# Pde6g, Retinal rod rhodopsin-sensitive cGMP 3',5'-cyclic phosphodiesterase subunit gamma, Mus musculus

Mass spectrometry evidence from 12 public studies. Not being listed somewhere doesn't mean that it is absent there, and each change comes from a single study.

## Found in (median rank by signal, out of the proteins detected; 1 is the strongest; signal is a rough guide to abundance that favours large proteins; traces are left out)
- retina [no. 420 of 3000 (11 studies, middle half 230 to 1100)]

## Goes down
- neural retina of mice at postnatal day 18 | rd10 (vehicle-treated) vs normal C57BL/6J | 4.7x (n=4)
- neural retina of mice | AdipoR1 knockout vs wild type | 4.2x (n=6)